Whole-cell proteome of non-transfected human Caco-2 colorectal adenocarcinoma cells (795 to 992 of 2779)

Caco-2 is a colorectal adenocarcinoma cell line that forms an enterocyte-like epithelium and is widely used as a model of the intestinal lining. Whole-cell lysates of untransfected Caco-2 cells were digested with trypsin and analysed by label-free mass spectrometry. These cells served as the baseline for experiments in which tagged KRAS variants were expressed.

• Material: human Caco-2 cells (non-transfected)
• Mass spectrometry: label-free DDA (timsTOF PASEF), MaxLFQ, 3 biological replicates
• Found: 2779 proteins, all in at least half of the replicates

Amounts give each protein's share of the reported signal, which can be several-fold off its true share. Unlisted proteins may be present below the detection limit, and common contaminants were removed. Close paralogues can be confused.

• CAD, Multifunctional protein CAD [P27708] — 0.029%
• AMACR, Alpha-methylacyl-CoA racemase [Q9UHK6] — 0.029%
• GPATCH1, G patch domain-containing protein 1 [Q9BRR8] — 0.029%
• MCCC2, Methylcrotonoyl-CoA carboxylase beta chain, mitochondrial [Q9HCC0] — 0.029%
• LTA4H, Leukotriene A-4 hydrolase [P09960] — 0.029%
• IARS2, Isoleucine--tRNA ligase, mitochondrial [Q9NSE4] — 0.029%
• GSPT1, Eukaryotic peptide chain release factor GTP-binding subunit ERF3A [P15170] — 0.028%
• PSMD4, 26S proteasome non-ATPase regulatory subunit 4 [P55036] — 0.028%
• GALM, Galactose mutarotase [Q96C23] — 0.028%
• ABHD11, sn-1-specific diacylglycerol lipase ABHD11 [Q8NFV4] — 0.028%
• FAF2, FAS-associated factor 2 [Q96CS3] — 0.028%
• CLINT1, Clathrin interactor 1 [Q14677] — 0.028%
• ZFR, Zinc finger RNA-binding protein [Q96KR1] — 0.028%
• GNAS, Guanine nucleotide-binding protein G(s) subunit alpha isoforms short [P63092] — 0.028%
• IVD, Isovaleryl-CoA dehydrogenase, mitochondrial [P26440] — 0.028%
• HPRT1, Hypoxanthine-guanine phosphoribosyltransferase [P00492] — 0.028%
• BCAT1, Branched-chain-amino-acid aminotransferase, cytosolic [P54687] — 0.028%
• METAP2, Methionine aminopeptidase 2 [P50579] — 0.028%
• SAR1B, Small COPII coat GTPase SAR1B [Q9Y6B6] — 0.028%
• THOC2, THO complex subunit 2 [Q8NI27] — 0.028%
• SLC25A10, Mitochondrial dicarboxylate carrier [Q9UBX3] — 0.028%
• PCYT2, Ethanolamine-phosphate cytidylyltransferase [Q99447] — 0.028%
• CTSB, Cathepsin B [P07858] — 0.028%
• WBP11, WW domain-binding protein 11 [Q9Y2W2] — 0.028%
• PMM2, Phosphomannomutase 2 [O15305] — 0.028%
• SNX3, Sorting nexin-3 [O60493] — 0.028%
• PPT1, Palmitoyl-protein thioesterase 1 [P50897] — 0.028%
• LAD1, Ladinin-1 [O00515] — 0.028%
• PSME3, Proteasome activator complex subunit 3 [P61289] — 0.028%
• FABP1, Fatty acid-binding protein, liver [P07148] — 0.028%
• QPRT, Nicotinate-nucleotide pyrophosphorylase [carboxylating] [Q15274] — 0.028%
• PDHB, Pyruvate dehydrogenase E1 component subunit beta, mitochondrial [P11177] — 0.028%
• EDC4, Enhancer of mRNA-decapping protein 4 [Q6P2E9] — 0.028%
• IDE, Insulin-degrading enzyme [P14735] — 0.028%
• DBNL, Drebrin-like protein [Q9UJU6] — 0.028%
• IDH2, Isocitrate dehydrogenase [NADP], mitochondrial [P48735] — 0.028%
• AKR1C1, Aldo-keto reductase family 1 member C1 [Q04828] — 0.027%
• ATP6AP2, Renin receptor [O75787] — 0.027%
• STOML2, Stomatin-like protein 2, mitochondrial [Q9UJZ1] — 0.027%
• EIF2AK2, Interferon-induced, double-stranded RNA-activated protein kinase [P19525] — 0.027%
• ANP32B, Acidic leucine-rich nuclear phosphoprotein 32 family member B [Q92688] — 0.027%
• TMEM205, Transmembrane protein 205 [Q6UW68] — 0.027%
• GTF2I, General transcription factor II-I [P78347] — 0.027%
• PRPS2, Ribose-phosphate pyrophosphokinase 2 [P11908] — 0.027%
• NOMO2/NOMO3, BOS complex subunit NOMO2 [Q5JPE7] — 0.027%
• ANXA4, Annexin A4 [P09525] — 0.027%
• SDHA, Succinate dehydrogenase [ubiquinone] flavoprotein subunit, mitochondrial [P31040] — 0.027%
• CFL2, Cofilin-2 [Q9Y281] — 0.027%
• RCC1, Regulator of chromosome condensation [P18754] — 0.027%
• PSMC1, 26S proteasome regulatory subunit 4 [P62191] — 0.027%
• MAGOHB/MAGOH, Protein mago nashi homolog 2 [Q96A72] — 0.027%
• SNX4, Sorting nexin-4 [O95219] — 0.027%
• ACSF2, Medium-chain acyl-CoA ligase ACSF2, mitochondrial [Q96CM8] — 0.027%
• RBM8A, RNA-binding protein 8A [Q9Y5S9] — 0.027%
• LIMS1/LIMS2, LIM and senescent cell antigen-like-containing domain protein 1 [P48059] — 0.027%
• MAGT1, Dolichyl-diphosphooligosaccharide--protein glycosyltransferase subunit MAGT1 [Q9H0U3] — 0.027%
• DNAJC7, DnaJ homolog subfamily C member 7 [Q99615] — 0.027%
• CUL1, Cullin-1 [Q13616] — 0.027%
• ARRB1, Beta-arrestin-1 [P49407] — 0.027%
• TAGLN2, Transgelin-2 [P37802] — 0.027%
• NAMPT, Nicotinamide phosphoribosyltransferase [P43490] — 0.027%
• EIF2B1, Translation initiation factor eIF2B subunit alpha [Q14232] — 0.027%
• NPEPPS, Puromycin-sensitive aminopeptidase [P55786] — 0.027%
• EPB41L2, Band 4.1-like protein 2 [O43491] — 0.027%
• ACOT7, Cytosolic acyl coenzyme A thioester hydrolase [O00154] — 0.027%
• PICALM, Phosphatidylinositol-binding clathrin assembly protein [Q13492] — 0.027%
• TACO1, Translational activator of cytochrome c oxidase 1 [Q9BSH4] — 0.027%
• CLUH, Clustered mitochondria protein homolog [O75153] — 0.026%
• NUDC, Nuclear migration protein nudC [Q9Y266] — 0.026%
• LMAN1, Protein ERGIC-53 [P49257] — 0.026%
• TOMM40, Mitochondrial import receptor subunit TOM40 homolog [O96008] — 0.026%
• ABHD12, Lysophosphatidylserine lipase ABHD12 [Q8N2K0] — 0.026%
• USP7, Ubiquitin carboxyl-terminal hydrolase 7 [Q93009] — 0.026%
• RUVBL1, RuvB-like 1 [Q9Y265] — 0.026%
• TWF1, Twinfilin-1 [Q12792] — 0.026%
• MSH2, DNA mismatch repair protein Msh2 [P43246] — 0.026%
• SART3, Spliceosome associated factor 3, U4/U6 recycling protein [Q15020] — 0.026%
• RHOC, Rho-related GTP-binding protein RhoC [P08134] — 0.026%
• PPP4C, Serine/threonine-protein phosphatase 4 catalytic subunit [P60510] — 0.026%
• PSMB7, Proteasome subunit beta type-7 [Q99436] — 0.026%
• QDPR, Dihydropteridine reductase [P09417] — 0.026%
• SCO1, Protein SCO1 homolog, mitochondrial [O75880] — 0.026%
• ATP5PO, ATP synthase peripheral stalk subunit OSCP, mitochondrial [P48047] — 0.026%
• RPS27, Small ribosomal subunit protein eS27 [P42677] — 0.026%
• TMED2, Transmembrane emp24 domain-containing protein 2 [Q15363] — 0.026%
• UMPS, Uridine 5'-monophosphate synthase [P11172] — 0.026%
• UFL1, E3 UFM1-protein ligase 1 [O94874] — 0.026%
• UAP1L1, UDP-N-acetylhexosamine pyrophosphorylase-like protein 1 [Q3KQV9] — 0.026%
• PPME1, Protein phosphatase methylesterase 1 [Q9Y570] — 0.026%
• KIFBP, KIF-binding protein [Q96EK5] — 0.026%
• MRPL47, Large ribosomal subunit protein uL29m [Q9HD33] — 0.026%
• SRPRA, Signal recognition particle receptor subunit alpha [P08240] — 0.026%
• MYDGF, Myeloid-derived growth factor [Q969H8] — 0.026%
• AHSA1, Activator of 90 kDa heat shock protein ATPase homolog 1 [O95433] — 0.026%
• NDUFB10, NADH dehydrogenase [ubiquinone] 1 beta subcomplex subunit 10 [O96000] — 0.026%
• ATP5MK, ATP synthase F(0) complex subunit k, mitochondrial [Q96IX5] — 0.026%
• FOXK1, Forkhead box protein K1 [P85037] — 0.026%
• DYNC1I2, Cytoplasmic dynein 1 intermediate chain 2 [Q13409] — 0.026%
• EIF3C/EIF3CL, Eukaryotic translation initiation factor 3 subunit C [Q99613] — 0.026%
• RFC4, Replication factor C subunit 4 [P35249] — 0.026%
• GLYR1, Cytokine-like nuclear factor N-PAC [Q49A26] — 0.026%
• SMARCE1, SWI/SNF-related matrix-associated actin-dependent regulator of chromatin subfamily E member 1 [Q969G3] — 0.026%
• VAV2, Guanine nucleotide exchange factor VAV2 [P52735] — 0.026%
• LETM1, Mitochondrial proton/calcium exchanger protein [O95202] — 0.026%
• DBN1, Drebrin [Q16643] — 0.026%
• DDT/DDTL, D-dopachrome decarboxylase [P30046] — 0.026%
• HTATIP2, Protein HTATIP2 [Q9BUP3] — 0.026%
• KDELR2, ER lumen protein-retaining receptor 2 [P33947] — 0.026%
• NCAPG, Condensin complex subunit 3 [Q9BPX3] — 0.025%
• EPB41L1, Band 4.1-like protein 1 [Q9H4G0] — 0.025%
• SMAP, Small acidic protein [O00193] — 0.025%
• DNAJB11, DnaJ homolog subfamily B member 11 [Q9UBS4] — 0.025%
• DCPS, m7GpppX diphosphatase [Q96C86] — 0.025%
• APLP2, Amyloid beta precursor like protein 2 [Q06481] — 0.025%
• SMC3, Structural maintenance of chromosomes protein 3 [Q9UQE7] — 0.025%
• BUB3, Mitotic checkpoint protein BUB3 [O43684] — 0.025%
• GAK, Cyclin-G-associated kinase [O14976] — 0.025%
• CTNNBL1, Beta-catenin-like protein 1 [Q8WYA6] — 0.025%
• FKBP8, Peptidyl-prolyl cis-trans isomerase FKBP8 [Q14318] — 0.025%
• SCML2, Sex comb on midleg-like protein 2 [Q9UQR0] — 0.025%
• ACTL8, Actin-like protein 8 [Q9H568] — 0.025%
• MPP7, MAGUK p55 subfamily member 7 [Q5T2T1] — 0.025%
• VPS26B, Vacuolar protein sorting-associated protein 26B [Q4G0F5] — 0.025%
• STAU1, Double-stranded RNA-binding protein Staufen homolog 1 [O95793] — 0.025%
• PPP5C, Serine/threonine-protein phosphatase 5 [P53041] — 0.025%
• DPYSL2, Dihydropyrimidinase-related protein 2 [Q16555] — 0.025%
• HIBCH, 3-hydroxyisobutyryl-CoA hydrolase, mitochondrial [Q6NVY1] — 0.025%
• CMPK1, UMP-CMP kinase [P30085] — 0.025%
• RPS20, Small ribosomal subunit protein uS10 [P60866] — 0.025%
• MRPL4, Large ribosomal subunit protein uL4m [Q9BYD3] — 0.025%
• MVD, Diphosphomevalonate decarboxylase [P53602] — 0.025%
• CAPZA2, F-actin-capping protein subunit alpha-2 [P47755] — 0.025%
• RTCB, RNA-splicing ligase RtcB homolog [Q9Y3I0] — 0.025%
• KCTD14, BTB/POZ domain-containing protein KCTD14 [Q9BQ13] — 0.025%
• FUBP3, Far upstream element-binding protein 3 [Q96I24] — 0.025%
• LONP1, Lon protease homolog, mitochondrial [P36776] — 0.024%
• HEBP1, Heme-binding protein 1 [Q9NRV9] — 0.024%
• NUP37, Nucleoporin Nup37 [Q8NFH4] — 0.024%
• DAP3, Small ribosomal subunit protein mS29 [P51398] — 0.024%
• GTF2F1, General transcription factor IIF subunit 1 [P35269] — 0.024%
• SEC31A, Protein transport protein Sec31A [O94979] — 0.024%
• WNK1, Serine/threonine-protein kinase WNK1 [Q9H4A3] — 0.024%
• CHERP, Calcium homeostasis endoplasmic reticulum protein [Q8IWX8] — 0.024%
• NAA10, N-alpha-acetyltransferase 10 [P41227] — 0.024%
• DNM2, Dynamin-2 [P50570] — 0.024%
• ATP2B1, Plasma membrane calcium-transporting ATPase 1 [P20020] — 0.024%
• BLTP3A, Bridge-like lipid transfer protein family member 3A [Q6BDS2] — 0.024%
• NLRP2, NACHT, LRR and PYD domains-containing protein 2 [Q9NX02] — 0.024%
• SEC13, Protein SEC13 homolog [P55735] — 0.024%
• ASCC1, Activating signal cointegrator 1 complex subunit 1 [Q8N9N2] — 0.024%
• LAP3, Cytosol aminopeptidase [P28838] — 0.024%
• COX4I1, Cytochrome c oxidase subunit 4 isoform 1, mitochondrial [P13073] — 0.024%
• ACSL4, Long-chain-fatty-acid--CoA ligase 4 [O60488] — 0.024%
• RBM25, RNA-binding protein 25 [P49756] — 0.024%
• SUPT5H, Transcription elongation factor SPT5 [O00267] — 0.024%
• ALYREF, THO complex subunit 4 [Q86V81] — 0.024%
• POLD2, DNA polymerase delta subunit 2 [P49005] — 0.024%
• THBS1, Thrombospondin-1 [P07996] — 0.024%
• SNX12, Sorting nexin-12 [Q9UMY4] — 0.024%
• CDH17, Cadherin-17 [Q12864] — 0.024%
• NSFL1C, NSFL1 cofactor p47 [Q9UNZ2] — 0.024%
• DDX19B, ATP-dependent RNA helicase DDX19B [Q9UMR2] — 0.024%
• THOC3, THO complex subunit 3 [Q96J01] — 0.024%
• ZGPAT, Zinc finger CCCH-type with G patch domain-containing protein [Q8N5A5] — 0.024%
• CYCS, Cytochrome c [P99999] — 0.024%
• SRSF1, Serine/arginine-rich splicing factor 1 [Q07955] — 0.024%
• SUMO2, Small ubiquitin-related modifier 2 [P61956] — 0.024%
• MAT2A, S-adenosylmethionine synthase isoform type-2 [P31153] — 0.024%
• ABCD3, ATP-binding cassette sub-family D member 3 [P28288] — 0.024%
• CPNE3, Copine-3 [O75131] — 0.024%
• SEC61A1, Protein transport protein Sec61 subunit alpha isoform 1 [P61619] — 0.024%
• OGT, UDP-N-acetylglucosamine--peptide N-acetylglucosaminyltransferase 110 kDa subunit [O15294] — 0.024%
• NCKAP1, Nck-associated protein 1 [Q9Y2A7] — 0.023%
• MCM2, DNA replication licensing factor MCM2 [P49736] — 0.023%
• CD2AP, CD2-associated protein [Q9Y5K6] — 0.023%
• PFAS, Phosphoribosylformylglycinamidine synthase [O15067] — 0.023%
• PSME2, Proteasome activator complex subunit 2 [Q9UL46] — 0.023%
• COPS2, COP9 signalosome complex subunit 2 [P61201] — 0.023%
• STMN1, Stathmin [P16949] — 0.023%
• WDR77, Methylosome protein WDR77 [Q9BQA1] — 0.023%
• CGN, Cingulin [Q9P2M7] — 0.023%
• TPR, Nucleoprotein TPR [P12270] — 0.023%
• GOT1, Aspartate aminotransferase, cytoplasmic [P17174] — 0.023%
• GRWD1, Glutamate-rich WD repeat-containing protein 1 [Q9BQ67] — 0.023%
• WDR82, WD repeat-containing protein 82 [Q6UXN9] — 0.023%
• SNRPA, U1 small nuclear ribonucleoprotein A [P09012] — 0.023%
• RAB21, Ras-related protein Rab-21 [Q9UL25] — 0.023%
• TXNDC5, Thioredoxin domain-containing protein 5 [Q8NBS9] — 0.023%
• ARL1, ADP-ribosylation factor-like protein 1 [P40616] — 0.023%
• NDUFA8, NADH dehydrogenase [ubiquinone] 1 alpha subcomplex subunit 8 [P51970] — 0.023%
• CSNK2B, Casein kinase II subunit beta [P67870] — 0.023%
• MOGS, Mannosyl-oligosaccharide glucosidase [Q13724] — 0.023%
• TOMM70, Mitochondrial import receptor subunit TOM70 [O94826] — 0.023%
• CARM1, Histone-arginine methyltransferase CARM1 [Q86X55] — 0.023%
• SRSF5, Serine/arginine-rich splicing factor 5 [Q13243] — 0.023%
• BAIAP2L1, BAR/IMD domain-containing adapter protein 2-like 1 [Q9UHR4] — 0.023%
• RDH11, Retinol dehydrogenase 11 [Q8TC12] — 0.023%
• GSTK1, Glutathione S-transferase kappa 1 [Q9Y2Q3] — 0.023%